# TG 10:0_14:0_16:0

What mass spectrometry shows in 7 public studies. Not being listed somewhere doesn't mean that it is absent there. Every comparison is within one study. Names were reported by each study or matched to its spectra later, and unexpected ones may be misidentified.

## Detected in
whole body (Haemonchus contortus): 1 study
HCT116 spheroids (Homo sapiens): 1 study
HT-29 spheroids (Homo sapiens): 1 study
blood plasma (Homo sapiens): 1 study
blood (Homo sapiens): 1 study
white adipose tissue (Homo sapiens): 1 study
ear skin (Mus musculus): 1 study
skeletal muscle (Mus musculus): 1 study
testis (Mus musculus): 1 study
white adipose tissue (Mus musculus): 1 study
bone marrow myeloid cells (Mus musculus): 1 study
perigonadal white adipose tissue (Mus musculus): 1 study

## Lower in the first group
perigonadal white adipose tissue of adult mice; adipocyte-specific HSL knockout vs control: 2.2-fold (n=4)